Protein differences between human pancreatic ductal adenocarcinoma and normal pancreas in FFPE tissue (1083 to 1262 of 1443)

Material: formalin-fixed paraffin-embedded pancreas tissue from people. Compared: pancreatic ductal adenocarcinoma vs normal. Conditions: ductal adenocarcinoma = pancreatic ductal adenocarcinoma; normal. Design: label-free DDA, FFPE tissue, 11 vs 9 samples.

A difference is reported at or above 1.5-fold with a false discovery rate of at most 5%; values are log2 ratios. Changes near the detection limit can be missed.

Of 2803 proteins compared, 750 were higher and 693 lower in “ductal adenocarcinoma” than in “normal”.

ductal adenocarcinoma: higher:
gene	accession	protein_name	log2_ratio
SNX3	O60493	Sorting nexin-3	+0.9
UBE2Z	Q9H832	Ubiquitin-conjugating enzyme E2 Z	+0.9
EPB41L1	Q9H4G0	Band 4.1-like protein 1	+0.9
PLCB3	Q01970	1-phosphatidylinositol 4,5-bisphosphate phosphodiesterase beta-3	+0.9
VWA5A	O00534	von Willebrand factor A domain-containing protein 5A	+0.9
PTPN11	Q06124	Tyrosine-protein phosphatase non-receptor type 11	+0.9
UBAP2L	Q14157	Ubiquitin-associated protein 2-like	+0.9
ABRACL	Q9P1F3	Costars family protein ABRACL	+0.9
CSTF3	Q12996	Cleavage stimulation factor subunit 3	+0.9
SEPTIN7	Q16181	Septin-7	+0.9
HNRNPF	P52597	Heterogeneous nuclear ribonucleoprotein F	+0.9
ABCD3	P28288	ATP-binding cassette sub-family D member 3	+0.9
IQGAP1	P46940	Ras GTPase-activating-like protein IQGAP1	+0.9
RIC8A	Q9NPQ8	Chaperone Ric-8A	+0.9
NEK7	Q8TDX7	Serine/threonine-protein kinase Nek7	+0.9
PMVK	Q15126	Phosphomevalonate kinase	+0.9
TNPO3	Q9Y5L0	Transportin-3	+0.9
CAPZB	P47756	F-actin-capping protein subunit beta	+0.9
HEXB	P07686	Beta-hexosaminidase subunit beta	+0.9
RSU1	Q15404	Ras suppressor protein 1	+0.9
LAP3	P28838	Cytosol aminopeptidase	+0.9
RAB3GAP2	Q9H2M9	Rab3 GTPase-activating protein non-catalytic subunit	+0.9
SRSF3	P84103	Serine/arginine-rich splicing factor 3	+0.9
MAPK3	P27361	Mitogen-activated protein kinase 3	+0.9
MOB1A/MOB1B	Q9H8S9	MOB kinase activator 1A	+0.9
PSAP	P07602	Prosaposin	+0.9
LAMTOR1	Q6IAA8	Ragulator complex protein LAMTOR1	+0.9
CHMP4B	Q9H444	Charged multivesicular body protein 4b	+0.9
ASS1	P00966	Argininosuccinate synthase	+0.9
UNC45A	Q9H3U1	Protein unc-45 homolog A	+0.9
SH3GLB1	Q9Y371	Endophilin-B1	+0.9
SNX12	Q9UMY4	Sorting nexin-12	+0.9
TK2	O00142	Thymidine kinase 2, mitochondrial	+0.9
AGO2	Q9UKV8	Protein argonaute-2	+0.9
FGB	P02675	Fibrinogen beta chain	+0.9
EZR	P15311	Ezrin	+0.9
XRN2	Q9H0D6	5'-3' exoribonuclease 2	+0.8
HSPA1B/HSPA1A	P0DMV9	Heat shock 70 kDa protein 1B	+0.8
PDLIM1	O00151	PDZ and LIM domain protein 1	+0.8
MTPN	P58546	Myotrophin	+0.8
PRKCD	Q05655	Protein kinase C delta type	+0.8
CTSD	P07339	Cathepsin D	+0.8
TWF1	Q12792	Twinfilin-1	+0.8
RAB35	Q15286	Ras-related protein Rab-35	+0.8
CAPZA1	P52907	F-actin-capping protein subunit alpha-1	+0.8
DDX5	P17844	Probable ATP-dependent RNA helicase DDX5	+0.8
GYS1	P13807	Glycogen [starch] synthase, muscle	+0.8
CFHR1	Q03591	Complement factor H-related protein 1	+0.8
PAK2	Q13177	Serine/threonine-protein kinase PAK 2	+0.8
IPO9	Q96P70	Importin-9	+0.8
STXBP2	Q15833	Syntaxin-binding protein 2	+0.8
STAU1	O95793	Double-stranded RNA-binding protein Staufen homolog 1	+0.8
CD14	P08571	Monocyte differentiation antigen CD14	+0.8
CBX3	Q13185	Chromobox protein homolog 3	+0.8
ZC3H4	Q9UPT8	Zinc finger CCCH domain-containing protein 4	+0.8
DNM2	P50570	Dynamin-2	+0.8
VPS33A	Q96AX1	Vacuolar protein sorting-associated protein 33A	+0.8
CAPNS1	P04632	Calpain small subunit 1	+0.8
ARPC1A	E9PF58	Actin related protein 2/3 complex subunit 1A	+0.8
KCTD12	Q96CX2	BTB/POZ domain-containing protein KCTD12	+0.8
HSPB1	P04792	Heat shock protein beta-1	+0.8
DDX18	Q9NVP1	ATP-dependent RNA helicase DDX18	+0.8
CORO1B	Q9BR76	Coronin-1B	+0.8
PDP1	Q9P0J1	[Pyruvate dehydrogenase [acetyl-transferring]]-phosphatase 1, mitochondrial	+0.8
SRI	P30626	Sorcin	+0.8
ASAH1	B1B5S8	ceramidase	+0.8
SH3BGRL3	Q9H299	SH3 domain-binding glutamic acid-rich-like protein 3	+0.8
NASP	P49321	Nuclear autoantigenic sperm protein	+0.8
ESYT1	Q9BSJ8	Extended synaptotagmin-1	+0.8
PDLIM5	A0A024RDE8		+0.8
RMDN3	Q96TC7	Regulator of microtubule dynamics protein 3	+0.8
PAFAH1B3	Q15102	Platelet-activating factor acetylhydrolase IB subunit alpha1	+0.8
IPO11	Q9UI26	Importin-11	+0.8
M6PR	P20645	Cation-dependent mannose-6-phosphate receptor	+0.8
STX12	Q86Y82	Syntaxin-12	+0.8
TPD52L2	O43399	Tumor protein D54	+0.8
CACYBP	Q9HB71	Calcyclin-binding protein	+0.8
NOLC1	Q14978	Nucleolar and coiled-body phosphoprotein 1	+0.8
HIKESHI	Q53FT3	Protein Hikeshi	+0.8
TTLL12	Q14166	Tubulin--tyrosine ligase-like protein 12	+0.8
HNRNPAB	Q99729	Heterogeneous nuclear ribonucleoprotein A/B	+0.8
MIF	P14174	Macrophage migration inhibitory factor	+0.8
HSPG2	P98160	Basement membrane-specific heparan sulfate proteoglycan core protein	+0.8
PRDX1	Q06830	Peroxiredoxin-1	+0.8
RBBP7	Q16576	Histone-binding protein RBBP7	+0.8
AMBP	P02760	Protein AMBP	+0.8
PGK1	P00558	Phosphoglycerate kinase 1	+0.8
NT5C2	P49902	Cytosolic purine 5'-nucleotidase	+0.8
SEPTIN11	Q9NVA2	Septin-11	+0.8
VDAC1	P21796	Non-selective voltage-gated ion channel VDAC1	+0.8

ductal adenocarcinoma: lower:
gene_name	accession	protein_name	log2_ratio
CTNNA2	P26232	Catenin alpha-2	-0.9
PRDX2	P32119	Peroxiredoxin-2	-0.9
PRDX3	P30048	Thioredoxin-dependent peroxide reductase, mitochondrial	-0.9
TICAM2/TMED7	Q86XR7	TIR domain-containing adapter molecule 2	-0.9
NDUFV1	P49821	NADH dehydrogenase [ubiquinone] flavoprotein 1, mitochondrial	-0.9
FAU	P62861	Ubiquitin-like FUBI-ribosomal protein eS30 fusion protein	-0.9
ELMOD2	Q8IZ81	ELMO domain-containing protein 2	-0.9
SHPK	Q9UHJ6	Sedoheptulokinase	-0.9
CBR4	Q8N4T8	3-oxoacyl-[acyl-carrier-protein] reductase	-0.9
LPCAT3	Q6P1A2	Lysophospholipid acyltransferase 5	-0.9
EIF2S3/EIF2S3B	P41091	Eukaryotic translation initiation factor 2 subunit 3	-0.9
SLC25A5	P05141	ADP/ATP translocase 2	-0.9
NDUFS1	P28331	NADH-ubiquinone oxidoreductase 75 kDa subunit, mitochondrial	-0.9
EIF3H	O15372	Eukaryotic translation initiation factor 3 subunit H	-0.9
SACM1L	Q9NTJ5	Phosphatidylinositol-3-phosphatase SAC1	-0.8
CYP20A1	Q6UW02	Cytochrome P450 20A1	-0.8
EIF3L	Q9Y262	Eukaryotic translation initiation factor 3 subunit L	-0.8
HEBP1	Q9NRV9	Heme-binding protein 1	-0.8
PACSIN2	Q9UNF0	Protein kinase C and casein kinase substrate in neurons protein 2	-0.8
TIMM9	Q9Y5J7	Mitochondrial import inner membrane translocase subunit Tim9	-0.8
ALDH4A1	P30038	Delta-1-pyrroline-5-carboxylate dehydrogenase, mitochondrial	-0.8
FNDC3A	Q9Y2H6	Fibronectin type-III domain-containing protein 3A	-0.8
GLOD4	Q9HC38	Glyoxalase domain-containing protein 4	-0.8
COX6B1	P14854	Cytochrome c oxidase subunit 6B1	-0.8
EIF1AX	P47813	Eukaryotic translation initiation factor 1A, X-chromosomal	-0.8
NSF	P46459	Vesicle-fusing ATPase	-0.8
ACAA2	P42765	3-ketoacyl-CoA thiolase, mitochondrial	-0.8
SHTN1	A0MZ66	Shootin-1	-0.8
COPB2	P35606	Coatomer subunit beta'	-0.8
COX2	Q8HNR6	Cytochrome c oxidase subunit 2	-0.8
SYNJ2BP	P57105	Synaptojanin-2-binding protein	-0.8
PTRH2	Q9Y3E5	Peptidyl-tRNA hydrolase 2, mitochondrial	-0.8
ARHGAP18	Q8N392	Rho GTPase-activating protein 18	-0.8
PDIA3	P30101	Protein disulfide-isomerase A3	-0.8
TKT	P29401	Transketolase	-0.8
SOD3	P08294	Extracellular superoxide dismutase [Cu-Zn]	-0.8
EIF2S2	P20042	Eukaryotic translation initiation factor 2 subunit 2	-0.8
NDUFA8	P51970	NADH dehydrogenase [ubiquinone] 1 alpha subcomplex subunit 8	-0.8
CCDC90B	Q9GZT6	Coiled-coil domain-containing protein 90B, mitochondrial	-0.8
COX5A	P20674	Cytochrome c oxidase subunit 5A, mitochondrial	-0.8
ABCE1	P61221	ATP-binding cassette sub-family E member 1	-0.8
AP3M1	Q9Y2T2	AP-3 complex subunit mu-1	-0.8
COPB1	P53618	Coatomer subunit beta	-0.8
EEF1D	P29692	Elongation factor 1-delta	-0.8
EIF3E	P60228	Eukaryotic translation initiation factor 3 subunit E	-0.8
OSBP	P22059	Oxysterol-binding protein 1	-0.8
COPA	P53621	Coatomer subunit alpha	-0.8
UQCRC1	P31930	Cytochrome b-c1 complex subunit 1, mitochondrial	-0.8
GSTT1	P30711	Glutathione S-transferase theta-1	-0.8
L2HGDH	Q9H9P8	L-2-hydroxyglutarate dehydrogenase, mitochondrial	-0.8
NDUFB11	Q9NX14	NADH dehydrogenase [ubiquinone] 1 beta subcomplex subunit 11, mitochondrial	-0.8
ATP5PD	O75947	ATP synthase peripheral stalk subunit d, mitochondrial	-0.8
COX4I1	P13073	Cytochrome c oxidase subunit 4 isoform 1, mitochondrial	-0.8
COPG1	Q9Y678	Coatomer subunit gamma-1	-0.8
FAHD1	Q6P587	Oxaloacetate tautomerase FAHD1, mitochondrial	-0.8
BPNT2	Q9NX62	Golgi-resident adenosine 3',5'-bisphosphate 3'-phosphatase	-0.8
FARSA	Q9Y285	Phenylalanine--tRNA ligase alpha subunit	-0.8
CISD1	Q9NZ45	CDGSH iron-sulfur domain-containing protein 1	-0.8
TMEM87A	Q8NBN3	Transmembrane protein 87A	-0.8
ATP13A1	Q9HD20	Endoplasmic reticulum transmembrane helix translocase	-0.8
ND4	Q305P2	NADH-ubiquinone oxidoreductase chain 4	-0.8
LRRC47	Q8N1G4	Leucine-rich repeat-containing protein 47	-0.8
SDHC	Q99643	Succinate dehydrogenase cytochrome b560 subunit, mitochondrial	-0.8
SEC13	P55735	Protein SEC13 homolog	-0.8
NDUFB10	O96000	NADH dehydrogenase [ubiquinone] 1 beta subcomplex subunit 10	-0.8
BTF3L4	Q96K17	Transcription factor BTF3 homolog 4	-0.8
SEC24A	O95486	Protein transport protein Sec24A	-0.8
HSD17B10	Q99714	3-hydroxyacyl-CoA dehydrogenase type-2	-0.8
SKIC8	Q9GZS3	Superkiller complex protein 8	-0.8
SFXN2	Q96NB2	Sideroflexin-2	-0.8
KARS1	Q15046	Lysine--tRNA ligase	-0.7
NDUFA5	Q16718	NADH dehydrogenase [ubiquinone] 1 alpha subcomplex subunit 5	-0.7
FKBP3	Q00688	Peptidyl-prolyl cis-trans isomerase FKBP3	-0.7
ACSF3	Q4G176	Malonate--CoA ligase ACSF3, mitochondrial	-0.7
NDUFS3	O75489	NADH dehydrogenase [ubiquinone] iron-sulfur protein 3, mitochondrial	-0.7
GFUS	Q13630	GDP-L-fucose synthase	-0.7
ARMCX3	Q9UH62	Armadillo repeat-containing X-linked protein 3	-0.7
QARS1	P47897	Glutamine--tRNA ligase	-0.7
CD99	P14209	CD99 antigen	-0.7
TMEM126A	Q9H061	Transmembrane protein 126A	-0.7
EIF5	P55010	Eukaryotic translation initiation factor 5	-0.7
GBF1	Q92538	Golgi-specific brefeldin A-resistance guanine nucleotide exchange factor 1	-0.7
DPP7	Q9UHL4	Dipeptidyl peptidase 2	-0.7
EIF4A2	Q14240	Eukaryotic initiation factor 4A-II	-0.7
MPST	P25325	3-mercaptopyruvate sulfurtransferase	-0.7
BCS1L	Q9Y276	Mitochondrial chaperone BCS1	-0.7
ERP44	Q9BS26	Endoplasmic reticulum resident protein 44	-0.7
EIF3F	O00303	Eukaryotic translation initiation factor 3 subunit F	-0.7
COPZ1	P61923	Coatomer subunit zeta-1	-0.7
NUDC	Q9Y266	Nuclear migration protein nudC	-0.7